Title: TNPO1 (Transportin 1) in Macaca fascicularis

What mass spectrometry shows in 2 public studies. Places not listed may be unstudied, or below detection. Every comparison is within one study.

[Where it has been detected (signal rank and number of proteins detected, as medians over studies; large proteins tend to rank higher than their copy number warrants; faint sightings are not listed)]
* spinal cord | rank 1800 of 5200 (1 study)
* liver | rank 1700 of 4300 (1 study)
* cerebral cortex | rank 2500 of 5300 (1 study)